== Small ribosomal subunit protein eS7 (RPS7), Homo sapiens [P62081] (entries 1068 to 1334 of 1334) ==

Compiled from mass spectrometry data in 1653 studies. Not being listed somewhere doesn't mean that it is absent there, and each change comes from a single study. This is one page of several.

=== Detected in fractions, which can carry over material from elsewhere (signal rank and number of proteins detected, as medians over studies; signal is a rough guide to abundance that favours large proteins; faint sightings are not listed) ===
skin, cellular extract [#330 of 1500 (1 study)]
brain microvascular endothelial cells, extracellular vesicles [#340 of 1500 (3 studies, 270 to 410)]
K562 cells, mitochondria insoluble fraction [#450 of 2700 (1 study)]
SU-DHL-5 cells, chromatin [#500 of 3400 (1 study)]
lung fibroblasts, extracellular matrix [#250 of 850 (1 study)]
SW480 cells, culture medium [#530 of 3700 (2 studies, 500 to 560)]
MIA PaCa-2 cells, culture medium [#440 of 2600 (2 studies, 150 to 740)]
liver, RIPA-soluble fraction [#420 of 2200 (1 study)]
Huh7 cells, cytoplasm [#670 of 5700 (1 study)]
lung adenocarcinoma cell lines, membranes [#420 of 2200 (1 study)]
breast fibroblasts, extracellular vesicles [#300 of 1100 (1 study)]
RS4;11 cells, cell surface [#460 of 2600 (1 study)]
NCI-H2081 cells, culture medium [#340 of 1400 (1 study)]
LAPC-4 cells, extracellular vesicles [#680 of 5600 (1 study)]
Man-13 embryonic stem cells, culture medium [#440 of 2300 (1 study)]
HAP1 cells, nucleus [#460 of 2400 (1 study)]
fibroblasts, nucleus (Homo sapiens with Murine respirovirus) [#770 of 6600 (1 study)]
SUP-B15 cells, cell surface [#460 of 2300 (1 study)]
trophectoderm stem cells, extracellular vesicles [#450 of 2300 (1 study)]
Caco-2 cells, membranes [#490 of 2600 (1 study)]
REH cells, cell surface [#460 of 2300 (1 study)]
U937 cells, culture medium [#450 of 2100 (1 study)]
MCF10A cells, extracellular vesicles [#440 of 2100 (1 study)]
RL95-2 cells, extracellular vesicles [#370 of 1400 (1 study)]
fibroblasts, nucleus [#800 of 6600 (1 study)]
LoVo cells, culture medium [#460 of 2100 (1 study)]
HCT116 cells, extracellular vesicles [#430 of 1800 (1 study)]
pancreatic cancer cell lines, culture medium [#650 of 4100 (1 study)]
liver, RIPA-insoluble fraction [#400 of 1600 (1 study)]
OE21 cells, culture medium [#360 of 1200 (1 study)]
PLB-985 cells, extracellular vesicles (Homo sapiens with Aspergillus fumigatus) [#400 of 1500 (1 study)]
RPE1 cells, DNA-protein cross-links [#480 of 2200 (1 study)]
fetal cortex cerebroids, cellular CHAPS-soluble fraction [#550 of 2700 (1 study)]
skin, amyloid fibril extract [#460 of 1900 (1 study)]
KBM-7 cells, chromatin [#600 of 3200 (1 study)]
HaCaT cells, culture medium [#380 of 1300 (1 study)]
fibroblasts, mitochondria [#520 of 2300 (1 study)]
pancreatic stellate cells, cell surface [#450 of 1800 (1 study)]
iPSC-derived motor neurons, synaptosomes [#640 of 3300 (1 study)]
MDA-MB-231 cells, sheddome supernatant [#500 of 2100 (1 study)]
MDA-MB-231 cells, mitochondria [#510 of 2100 (1 study)]
HEK293 cells, culture medium [#560 of 2500 (1 study)]
PC-3 cells, extracellular vesicles [#670 of 3600 (1 study)]
MCF-12F cells, mitochondria [#510 of 2100 (1 study)]
lung cancer cell lines, culture medium [#720 of 4100 (1 study)]
MDA-MB-231 cells, extracellular vesicles [#480 of 1800 (1 study)]
PLB-985 cells, extracellular vesicles [#440 of 1500 (1 study)]
LNCaP cells, extracellular vesicles [#710 of 3800 (1 study)]
PANC-1 cells, extracellular vesicles [#580 of 2500 (1 study)]
PC-3 cells, membranes [#800 of 4600 (1 study)]
metastatic melanoma tissue, extracellular vesicles [#920 of 6000 (1 study)]
KM12L4a cells, culture medium [#630 of 2700 (1 study)]
T47D cells, mitochondria [#550 of 2100 (1 study)]
lung, soluble fraction [#580 of 2300 (1 study)]
PANC-1 cells, culture medium [#650 of 2800 (1 study)]
COLO 205 cells, culture medium [#580 of 2200 (1 study)]
MOLM-13 cells, mitochondria [#560 of 2100 (1 study)]
K562 cells, mitochondria soluble fraction [#570 of 2200 (1 study)]
colorectal cancer cell lines, culture medium [#830 of 4100 (1 study)]
SiHa cells, cytoplasm [#610 of 2200 (1 study)]
ARPE-19 cells, early endosomes [#700 of 2600 (1 study)]
SHEP21N cells, membranes [#810 of 3200 (1 study)]
cancer-associated fibroblasts, culture medium [#910 of 4100 (1 study)]
retinal pigment epithelium, mitochondria-enriched fraction [#920 of 4100 (1 study)]
ARPE-19 cells, late endosomes [#700 of 2400 (1 study)]
fetal cortex cerebroids, insoluble extracellular matrix fraction [#720 of 2500 (1 study)]
neuroblastoma xenograft, plasma membrane [#950 of 4300 (1 study)]
angular gyrus, Sarkosyl-soluble fraction [#930 of 4000 (1 study)]
ascites, extracellular vesicles [#810 of 2900 (1 study)]
SH-SY5Y cells, mitochondria [#820 of 3000 (1 study)]
ASC52telo cells, extracellular vesicles [#920 of 3700 (1 study)]
HBEC34-KT cells, culture medium [#1100 of 5000 (1 study)]
angular gyrus, sarkosyl-insoluble fraction [#1400 of 7500 (1 study)]
IMR-90 cells, soluble fraction [#1500 of 7100 (1 study)]
fibroblasts, cytosol (Homo sapiens with Murine respirovirus) [#1400 of 5900 (1 study)]
fibroblasts, cytosol [#1400 of 6100 (1 study)]
Huh7 cells, nucleus [#1200 of 4200 (1 study)]
cerebral cortex, synaptoneurosomes [#1400 of 5400 (1 study)]

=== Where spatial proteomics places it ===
ribosome [Flp-In 293 cells, U2OS cells, SGBS adipocytes, THP-1 cells, iNeurons, CFBE41o- cells]

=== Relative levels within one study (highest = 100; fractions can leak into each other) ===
induced pluripotent stem cells 100, neural progenitor cells 81, cortical neurons 40
hepatocytes 100, hepatic stellate cells 69, liver sinusoidal endothelial cells 59, Kupffer cells 19
KOPN-8 cells cell surface 100, BEL-1 cells cell surface 53, BV-173 cells cell surface 36, SEM cells cell surface 31, down to RS4;11 cells cell surface 15
HEL92.1.7 cells 100, SD-1 cells 96, SET-2 cells 85, SIG-M5 cells 85, down to ML-2 cells 49
HuH-1 cells 100, HepG2 cells 92, SNU-182 cells 91, PLC/PRF/5 cells 90, down to SNU-387 cells 43
HPAC cells 100, AsPC-1 cells 79, MIA PaCa-2 cells 77, Panc 10.05 cells 56, down to PANC-1 cells 31
HuH-1 cells 100, HepG2 cells 91, SNU-182 cells 90, PLC/PRF/5 cells 89, down to SNU-387 cells 43
pancreatic stellate cells 100, PANC-1 and stellate cell co-culture 38, PANC-1 cells 37
pancreatic stellate cells 100, PANC-1 and stellate cell co-culture 48, PANC-1 cells 44
bone marrow reticulocytes 100, reticulocytes 8
fractions of HEK293T cells: microsomes 100, whole 34, REEP5-positive ER membrane vesicles 24
fractions of HEK293T cells: microsomes 100, whole 31, SEC61b-positive ER membrane vesicles 13
fractions of MDA-MB-231 cells: blebbisomes 100, large extracellular vesicles 73, motile vesicles 65, small extracellular vesicles 20

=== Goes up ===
human A375 melanoma cells | BRAF inhibitor-resistant vs sensitive A375 cells | 1.6× (n=3)
primary B cells isolated from human peripheral blood and cultured | EBV infection (2 days) vs uninfected | 1.9× (n=3)
primary B cells isolated from human peripheral blood and cultured | EBV infection (4 days) vs uninfected | 1.6× (n=3)
primary B cells isolated from human peripheral blood and cultured | EBV infection (7 days) vs uninfected | 1.6× (n=3)
primary B cells isolated from human peripheral blood and cultured | EBV infection (14 days) vs uninfected | 1.4× (n=3)
primary B cells isolated from human peripheral blood and cultured | EBV infection (28 days) vs uninfected | 1.3× (n=3)
human bone marrow reticulocytes vs human circulating reticulocytes isolated from peripheral blood | bone marrow (immature) reticulocytes vs circulating reticulocytes | 11× (n=4)
primary chronic lymphocytic leukemia B cells from peripheral blood of patients, cultured ex vivo | 96 h after BCR stimulation vs before stimulation | 1.9× (n=6)
extracellular vesicles isolated from the interstitium of human colon tissue | colon tumour vs non-tumour mucosa | 3.6× (n=10)
human HEK293T cells | MG132 vs DMSO in cysteine-free medium | 2× (n=4)
small extracellular vesicles from the supernatant of human iPSC-derived astrocytes | JC polyomavirus infection (day 14) vs mock infection | 1.5× (n=4)
small extracellular vesicles from the supernatant of human iPSC-derived astrocytes | JC polyomavirus infection (day 21) vs mock infection | 1.9× (n=4)
small extracellular vesicles from the supernatant of human iPSC-derived astrocytes | JC polyomavirus infection (day 28) vs mock infection | 2.1× (n=4)
iPSC-derived kidney organoids at day 25 of differentiation | hypoxia (1% O2, 48 h) then 5-day normoxic recovery vs normoxia at day 25 | 1.5× (n=4)
RIPA-insoluble protein fraction of human liver tissue | severe alcohol-related hepatitis vs healthy liver | 2.3× (n=11)
human LM3 hepatocellular carcinoma cells | MALAT1 knockdown vs negative control | 1.5× (n=3)
surgically resected lung tissue from lung adenocarcinoma patients | lung adenocarcinoma vs matched adjacent normal lung | 1.7× (n=22)
WHO grade I meningioma tumour tissue from patients | formalin-fixed paraffin-embedded vs fresh frozen preservation | 2.6× (n=8)
mitochondria isolated from COX4I1-knockout human MOLM-13 leukemia cells | wild-type COX4I1 cDNA vs empty vector | 1.4× (n=3)
immortalized human skeletal muscle cells (7304.1 line) in differentiation medium | USP18 knockdown vs control siRNA, both in differentiation medium | 1.5× (n=3)
human induced pluripotent stem cell-derived retinal pigment epithelium monolayers | 12 h after enzymatic dissociation vs undissociated monolayer | 1.3× (n=3)
skin biopsies of human volunteers and psoriasis patients | lesional vs normally looking skin of psoriasis patients | 1.6× (n=5)

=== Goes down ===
human A1847 ovarian cancer cells | dBET6-resistant vs parental | 1.6× (n=4)
human A1847 ovarian cancer cells | thalidomide-degrader-resistant vs parental | 1.5× (n=4)
extracellular vesicles isolated from human amniotic fluid | term vs second trimester gestation | 2.1× (n=6)
primary human brain astrocytes cultured from healthy cortical tissue | SARS-CoV-2 infection vs mock | 1.4× (n=3)
primary human brain astrocytes cultured from healthy cortical tissue | HIV-1 and SARS-CoV-2 co-infection vs mock | 1.4× (n=3)
sorted CD14++CD16- classical blood monocytes of adults | ARDS vs healthy control | 3.3× (n=4)
high-abundance-protein-depleted serum from adult humans | COVID-19 patients vs healthy controls | 1.6× (n=7)
extracellular vesicles released by primary human brain microvascular endothelial cells grown in culture | 50 µM morphine (24 h) vs untreated | 2× (n=3)
brain organoids derived from human induced pluripotent stem cells | prototypic OROV BeAn infection vs mock | 1.7× (n=3)
chronically stimulated human primary CD8+ T cells expanded in culture | TWS119 (7 µmol/L) vs DMSO | 4.3× (n=3)
human cerebral organoids derived from stem cells | day 25 vs day 0 of differentiation | 1.4× (n=4)
human cerebral organoids derived from stem cells | day 43 vs day 0 of differentiation | 1.4× (n=4)
human cerebral organoids derived from stem cells | day 70 vs day 0 of differentiation | 1.5× (n=4)
human cerebral organoids derived from stem cells | day 120 vs day 0 of differentiation | 1.5× (n=4)
cortical neurons differentiated from human induced pluripotent stem cells vs neural progenitor cells differentiated from human induced pluripotent stem cells | neurons vs neural progenitor cells | 2× (n=6)
10-week cortical organoids differentiated from human induced pluripotent stem cells vs human induced pluripotent stem cells (UCLiOO017-A-1 line) | cortical organoids (IDMA medium) vs undifferentiated iPSCs | 1.8× (n=3)
10-week cortical organoids differentiated from human induced pluripotent stem cells vs human induced pluripotent stem cells (UCLiOO017-A-1 line) | cortical organoids (BrainPhys medium) vs undifferentiated iPSCs | 2× (n=3)
cultured human cells | FBL knockdown vs scrambled control, 96 h | 1.5× (n=3)
cultured human cells | STM METTL3 inhibitor vs DMSO | 1.6× (n=4)
human Daoy medulloblastoma cells | LIN28B siRNA vs non-targeting control siRNA | 1.7× (n=3)
human neural stem cells differentiated in culture for 14 days vs human neural stem cells in culture | 14 days of differentiation (PBS) vs undifferentiated | 3.1× (n=3)
human neocortex-derived neuroepithelial stem cell cultures | 30 days of differentiation vs undifferentiated stem cells | 2.1× (n=3)
human neocortex-derived neuroepithelial stem cell cultures | 60 days of differentiation vs undifferentiated stem cells | 2.6× (n=3)
human neocortex-derived neuroepithelial stem cell cultures | 90 days of differentiation vs undifferentiated stem cells | 2.2× (n=3)
human neocortex-derived neuroepithelial stem cell cultures | 120 days of differentiation vs undifferentiated stem cells | 1.8× (n=2)
embryoid bodies differentiated from human H9 embryonic stem cells vs human H9 embryonic stem cells | embryoid body differentiation vs undifferentiated stem cells | 1.3× (n=3)
embryoid bodies differentiated from human HS980 embryonic stem cells vs human HS980 embryonic stem cells | embryoid body differentiation vs undifferentiated stem cells | 1.4× (n=3)
microdissected parenchymal regions of pancreas from pancreatic ductal adenocarcinoma patients | neoplastic parenchyma vs histologically healthy acinar parenchyma | 1.5× (n=9)
human gingival fibroblasts cultured in vitro | HSV-1 infection 48 h vs 0 h | 1.6× (n=3)
human gingival fibroblasts cultured in vitro | HSV-1 infection 72 h vs 0 h | 1.6× (n=3)
human HaCaT keratinocyte cell line | UVA irradiation (24 h) vs unirradiated | 1.6× (n=5)
crude chromatin fraction of human HEK293 cells | heat shock vs control | 1.6× (n=3)
human HEK293T cells | chronic heat stress 39 °C for 4 days vs 37 °C, Hsp90α knockout | 1.7× (n=3)
CD34-positive hematopoietic stem cells from mobilized peripheral blood of healthy donors, expanded in vitro | 14 days on 2D polystyrene vs day 0 | 1.6× (n=4)
culture medium of differentiated human HepaRG cells | 10 µM tebufenpyrad vs DMSO solvent control, 24 h | 1.7× (n=3)
human induced pluripotent stem cells undergoing hepatogenic differentiation | day 12 of hepatogenic differentiation vs day 0 undifferentiated | 2× (n=4)
human induced pluripotent stem cells undergoing hepatogenic differentiation | day 12 of HC3X differentiation vs day 0 undifferentiated | 2× (n=4)
human induced pluripotent stem cells undergoing hepatogenic differentiation | day 20 of HC3X differentiation vs day 0 undifferentiated | 2.3× (n=4)
human HMC3 microglial cells | narciclasine (24 h) vs DMSO | 1.9× (n=3)
human HMC3 microglial cells | Torin2 (24 h) vs DMSO | 2.6× (n=3)
human hTERT RPE-1 retinal pigment epithelial cells | ionizing radiation-induced senescence vs proliferating cells | 1.5× (n=4)
human imBMEP-A immortalized bone marrow erythroid progenitor cells | day 7 vs day 0 of differentiation | 1.9× (n=8)
induced hepatocytes differentiated from human iPSCs in culture vs human induced pluripotent stem cells | induced hepatocytes vs iPSCs, both control | 2.1× (n=5)
human hiPSC-derived Ngn2-induced neurons vs human hiPSCs | Ngn2-induced neurons (18 days) vs hiPSCs | 2.5× (n=2)
H9 human embryonic stem cells differentiating into induced neurons by NGN2 induction | day 2 vs day 0 of neuronal differentiation | 1.4× (n=2)
H9 human embryonic stem cells differentiating into induced neurons by NGN2 induction | day 4 vs day 0 of neuronal differentiation | 1.7× (n=2)
H9 human embryonic stem cells differentiating into induced neurons by NGN2 induction | day 6 vs day 0 of neuronal differentiation | 1.8× (n=2)
H9 human embryonic stem cells differentiating into induced neurons by NGN2 induction | day 8 vs day 0 of neuronal differentiation | 2.4× (n=2); this study has 2 more such comparisons
human iPSC-derived NGN2-induced glial-free excitatory neurons (igNeurons) differentiated from iPSCs | 9 days of differentiation vs undifferentiated iPSCs | 2.9× (n=3)
human iPSC-derived NGN2-induced glial-free excitatory neurons (igNeurons) differentiated from iPSCs | day 40 neurons vs undifferentiated iPSCs | 3× (n=3)
human iPSC-derived cells carrying doxycycline-inducible NGN2, cultured feeder-free | day 7 of neuronal induction vs undifferentiated iPSCs | 2× (n=3)
human iPSC-derived cells carrying doxycycline-inducible NGN2, cultured feeder-free | day 14 of neuronal induction vs undifferentiated iPSCs | 2.1× (n=3)
human iPSC-derived cardiomyocytes | day 60 vs day 5 of maturation, wild type | 2× (n=3)
human iPSC-derived cardiomyocytes | day 60 vs day 5 of maturation, cTnC D65A mutant | 1.6× (n=3)
human induced pluripotent stem cells differentiated into keratinocytes in culture | day 17 of differentiation vs day 0 | 1.6× (n=5)
human KOLF2.1J iPSCs differentiated into neurons in culture | day 7 of neuronal differentiation vs undifferentiated iPSCs | 2.4× (n=5)
human KOLF2.1J iPSCs differentiated into neurons in culture | day 10 of neuronal differentiation vs undifferentiated iPSCs | 2.5× (n=5)
human KOLF2.1J iPSCs differentiated into neurons in culture | day 14 of neuronal differentiation vs undifferentiated iPSCs | 2.3× (n=5)
human KOLF2.1J iPSCs differentiated into neurons in culture | day 21 of neuronal differentiation vs undifferentiated iPSCs | 2.3× (n=5)
human KOLF2.1J iPSCs differentiated into neurons in culture | day 28 of neuronal differentiation vs undifferentiated iPSCs | 2.4× (n=5)
human NGN3-inducible iPSC-derived neurons (NGN3m line) differentiated in culture | day 5 vs day 0 of doxycycline-induced NGN3 differentiation | 1.6× (n=3)
human NGN3-inducible iPSC-derived neurons (NGN3m line) differentiated in culture | day 5 vs day 3 of doxycycline-induced NGN3 differentiation | 1.5× (n=3)
human K562 cells with SNORD91A gene inactivated | PMA vs untreated, in SNORD91A-inactivated cells | 1.5× (n=4)
immortalized human KM155C25 skeletal muscle satellite cells | differentiation day 1 (24 h) vs proliferating myoblasts (day -1) | 1.4× (n=3)
immortalized human KM155C25 skeletal muscle satellite cells | differentiation day 2 (48 h) vs proliferating myoblasts (day -1) | 1.4× (n=3)
immortalized human KM155C25 skeletal muscle satellite cells | differentiation day 3 (72 h) vs proliferating myoblasts (day -1) | 1.6× (n=3)
immortalized human KM155C25 skeletal muscle satellite cells | differentiation day 4 (96 h) vs proliferating myoblasts (day -1) | 1.7× (n=3)
human LNCaP prostate cancer cells grown in 2D culture | bicalutamide-resistant vs parental | 2.1× (n=3)
human LNCaP prostate cancer cells grown in 2D culture | apalutamide-resistant vs parental | 2.2× (n=3)
human LUHMES cells differentiated towards neurons in culture | day 15 of differentiation vs day 0, wild type | 2.5× (n=3)
human MCF7 breast cancer cells | STARD7 shRNA knockdown vs control shRNA | 1.6× (n=3)
human MDA-MB-231 breast cancer cells | palbociclib (7 days) vs DMSO, in serum-containing medium | 2× (n=2)
human MDA-MB-231 breast cancer cells | palbociclib (7 days) vs DMSO, serum-free medium for the last 24 h | 1.4× (n=3)
human iPSC-derived patterned motor neurons | differentiation time point 10 vs time point 1 | 2.7× (n=2)
immortalized human skeletal muscle cells (7304.1 line) in differentiation medium vs immortalized human skeletal muscle cells (7304.1 line) in proliferation medium | differentiation medium vs proliferation medium | 1.7× (n=3)
3D neural stem cell spheroids derived from human SBAD2 iPSCs by neural induction vs human SBAD2 induced pluripotent stem cells | day 21 neural stem cells vs day 0 iPSCs | 1.6× (n=5)
formalin-fixed paraffin-embedded pancreas tissue from people | acinar cell carcinoma vs normal | 2.3× (n=9)
formalin-fixed paraffin-embedded pancreas tissue from people | pancreatoblastoma vs normal | 1.6× (n=9)
formalin-fixed paraffin-embedded pancreas tissue from people | pancreatic ductal adenocarcinoma vs normal | 2.8× (n=9)
human PaTu-8902 pancreatic cancer cells | 5 uM brequinar (24 h) vs DMSO | 1.5× (n=3)
human PaTu-8902 pancreatic cancer cells | 500 nM brequinar (7 days) vs DMSO | 1.6× (n=3)
human PaTu-8902 pancreatic cancer cells | 5 uM brequinar (7 days) vs DMSO | 2.4× (n=3)
human PaTu-8988T pancreatic cancer cells | 5 uM brequinar (24 h) vs DMSO | 1.4× (n=3)
human ReNcell neural stem cells differentiated into neurons | day 8 vs day 0 of neuronal induction, 2D culture | 1.6× (n=2)
human ReNcell neural stem cells differentiated into neurons | day 18 vs day 0 of neuronal induction, 2D culture | 1.5× (n=2)
human ReNcell neural stem cells differentiated into neurons | day 18 vs day 0 of neuronal induction, 3D culture | 1.6× (n=2)
human SEM B-cell acute lymphoblastic leukemia cells carrying an auxin-inducible degron on CTCF | CTCF degradation by IAA (24 h) vs untreated | 1.3× (n=3)
human SEM B-cell acute lymphoblastic leukemia cells carrying an auxin-inducible degron on CTCF | CTCF degradation by IAA (48 h) vs untreated | 1.5× (n=3)
human SH-SY5Y neuroblastoma cells | retinoic acid (7 days) vs vehicle | 1.7× (n=3)
human SH-SY5Y neuroblastoma cells | differentiated vs undifferentiated, wild type | 2.3× (n=3)
human SH-SY5Y neuroblastoma cells | retinoic acid in 10% FBS for 6 days vs undifferentiated | 1.9× (n=3)
human SH-SY5Y neuroblastoma cells | retinoic acid then retinoic acid plus TPA in 10% FBS for 6 days vs undifferentiated | 1.8× (n=3)
human SH-SY5Y neuroblastoma cells | retinoic acid in 3% FBS for 6 days vs undifferentiated | 1.9× (n=3)
human SH-SY5Y neuroblastoma cells | retinoic acid then retinoic acid plus TPA in 3% FBS for 6 days vs undifferentiated | 1.7× (n=3)
sonicate fluid from arthroplasty components removed at revision surgery from people | periprosthetic joint infection vs non-infectious arthroplasty failure | 2× (n=24)
human SUM159 breast cancer cells | MZ1-resistant vs parental | 1.6× (n=4)
human SW620 colorectal cancer cells | oxaliplatin vs untreated, both with scramble siRNA | 2.9× (n=3)
human SW620 colorectal cancer cells | oxaliplatin vs untreated, both with OGT knockdown | 2.8× (n=3)
culture supernatant of human THP-1 cells | TNF plus cycloheximide (24 h) vs before treatment | 1.5× (n=4)
human U1 promonocytic cells latently infected with HIV-1 | DON plus prostratin vs untreated | 1.6× (n=3)
human U937 promonocytic cells | DON vs untreated | 1.4× (n=3)
human U937 promonocytic cells | DON plus prostratin vs untreated | 1.3× (n=3)
human WI-38 fibroblast cells | aging vs control | 1.7×

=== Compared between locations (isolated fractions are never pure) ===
extracellular vesicles isolated by density gradient from postmortem brain tissue of individuals with Alzheimer's disease | density fraction 8 vs fraction 1 | 4.2× higher (n=5)
Homo sapiens cardiac progenitor cells extracellular vesicles | P1 subpopulation vs unfractionated bulk sEVs | 2× lower (n=4)
small extracellular vesicles from human cardiac progenitor cell cultures, SEC-separated | P1 vs P2 subpopulation | 2× lower (n=4)
Homo sapiens CD4+ T cells | nucleus vs cytosol, resting cells | 1.9× lower (n=3)
Homo sapiens CD4+ T cells | membrane/organelle fraction vs cytosol, resting cells | 2.8× lower (n=3)
cortical brain tissue of healthy adult humans | isolated cerebral vessels vs bulk cortical tissue | 2× higher (n=4)
Homo sapiens cultured cells | nucleus vs cytoplasm in mock-infected cells | 2× higher (n=4)
conditioned medium of human DiFi colorectal cancer cells | supermeres vs extracellular vesicle pellet, 2D culture | 2.5× lower (n=3)
conditioned medium of human DiFi colorectal cancer cells | supermeres vs extracellular vesicle pellet, 3D culture | 4.7× lower (n=3)
laser-capture microdissected formalin-fixed lung tissue from humans | fibroblastic foci vs IPF alveoli | 5.9× higher (n=12)
Homo sapiens | foreskin fibroblasts vs HS980 embryonic stem cells | 1.4× lower (n=3)
Homo sapiens HEK293F cells | nuclear fraction vs cytoplasmic fraction | 2.4× lower (n=4)
human HEK293T cells expressing cleavable epitope-tagged REEP5 | microsomes vs cell lysate | 2.8× higher (n=3)
human HEK293T cells expressing cleavable epitope-tagged SEC61b | microsomes vs cell lysate | 3.1× higher (n=3)
extracellular vesicles from conditioned medium of human Jurkat cells | 30,000 g pellet vs 10,000 g pellet | 2× lower (n=3)
extracellular vesicles from conditioned medium of human Jurkat cells | 100,000 g pellet vs 10,000 g pellet | 4.2× lower (n=3)
Homo sapiens | liver sinusoidal endothelial cells vs hepatocytes | 1.6× lower (n=3)
Homo sapiens | low-density vs normal-density neutrophils, both from G-CSF-treated donors | 2.3× higher (n=6)
Homo sapiens | low-density vs normal-density neutrophils, both after surgery | 2.8× higher (n=4)
laser-microdissected formalin-fixed paraffin-embedded lung sections from people with idiopathic pulmonary fibrosis | blood vessels vs alveoli | 1.7× lower (n=3)
extracellular vesicles from human MDA-MB-231 breast cancer cells | MoVes vs small EVs | 3.3× higher (n=3)
serum-free conditioned medium of human MRC5 lung fibroblasts | extracellular vesicle fraction vs soluble factor fraction | 13× higher (n=5)
Homo sapiens | islets vs exocrine tissue, non-pregnant | 2× lower (n=6)
Homo sapiens | stroma vs tumor epithelium | 1.9× lower (n=15)
Homo sapiens | PC3 vs 22RV1 cells, both vehicle controls in full medium | 1.9× higher (n=2)
formalin-fixed paraffin-embedded mid-gestation human fetal brain tissue (14-16 gestational weeks) | spinal cord vs cerebral cortex | 1.8× lower (n=6)
human SW480 colorectal cancer cells | small extracellular vesicles vs cell lysate | 3× lower (n=3)
human SW480 colorectal cancer cells | large extracellular vesicles vs cell lysate | 2.7× lower (n=3)
human SW620 colorectal cancer cells | small extracellular vesicles vs cell lysate | 16× lower (n=3)
human SW620 colorectal cancer cells | large extracellular vesicles vs cell lysate | 4.3× lower (n=3)
Homo sapiens | fibroblast-like synoviocytes vs mesenchymal stromal cells | 1.7× lower (n=5)
Homo sapiens trophectoderm stem cells | extracellular vesicles vs whole cell lysate | 1.5× higher (n=6)
laser-microdissected formalin-fixed post-mortem human brain tissue | white matter vs cortex in control brain | 2× lower (n=3)

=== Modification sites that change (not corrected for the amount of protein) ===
K147 acetylation (P62081): human HAP1 cells | HDAC3 knockout with catalytically inactive HDAC3 vs wild type | 1.3× lower (n=3)
K155 ubiquitination (diGly remnant on lysine) (P62081): human SH-SY5Y cells | CCNF knockout vs wild type | 1.6× lower (n=4)
K160 acetylation (P62081): human HAP1 cells | HDAC3 knockout with catalytically inactive HDAC3 vs wild type | 1.4× lower (n=3)
K169 acetylation (P62081): human HAP1 cells | HDAC3 knockout with catalytically inactive HDAC3 vs wild type | 1.4× lower (n=3)
K74 ubiquitination (diGly remnant on lysine) (P62081): human SH-SY5Y cells | CCNF knockout vs wild type | 1.5× lower (n=4)
S119 phosphorylation (P62081): human MIA PaCa-2 cells | 10% serum (10 min) vs untreated | 100× lower (n=4)
S119 phosphorylation (P62081): human ML-1 cells | 10% serum (10 min) vs untreated | 1.6× lower (n=4)
S119 phosphorylation (P62081): human OVCAR5 ovarian cancer cells | cisplatin for 24 h vs untreated, V5 control cells | 4.9× lower (n=4)
S119 phosphorylation (P62081): human OVCAR5 ovarian cancer cells | cisplatin for 24 h vs untreated, V5-CT45 cells | 5.3× lower (n=4)
S3 phosphorylation (P62081): human PANC-1 pancreatic carcinoma cells | vvDD-IL2 vaccinia virus infection vs mock | 4.4× higher (n=4)
S4 phosphorylation (P62081): human RPE-1 retinal pigment epithelial cells | kinase-dead DYRK1A(K188R)-SFB vs wild-type DYRK1A-SFB overexpression | 1.5× lower (n=4)
T121 phosphorylation (P62081): human OVCAR5 ovarian cancer cells | cisplatin for 24 h vs untreated, V5 control cells | 6.9× lower (n=4)
T121 phosphorylation (P62081): human OVCAR5 ovarian cancer cells | cisplatin for 24 h vs untreated, V5-CT45 cells | 3.4× lower (n=4)
T123 phosphorylation (P62081): human OVCAR5 ovarian cancer cells | cisplatin for 24 h vs untreated, V5 control cells | 4.6× lower (n=4)
T123 phosphorylation (P62081): human OVCAR5 ovarian cancer cells | cisplatin for 24 h vs untreated, V5-CT45 cells | 5.3× lower (n=4)
Y177 tyrosine phosphorylation (P62081): human HBL1 B-cell lymphoma cells | CSK inhibitor (15 min) vs DMSO | 1.9× higher (n=3)
Y177 tyrosine phosphorylation (P62081): human HBL1 B-cell lymphoma cells | CSK inhibitor (120 min) vs DMSO | 4.2× higher (n=3)